## NCU00435 – SNF7 family protein in Neurospora crassa [Q7RXS4]

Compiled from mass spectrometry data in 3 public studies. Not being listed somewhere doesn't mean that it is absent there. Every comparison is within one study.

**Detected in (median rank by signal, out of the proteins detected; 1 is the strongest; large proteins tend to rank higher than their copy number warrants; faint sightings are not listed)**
  cultured cells	#1800 of 3200 (2 studies, 1600 to 1900)
  conidia	#1900 of 3600 (1 study)
  mycelium	#2000 of 3600 (1 study)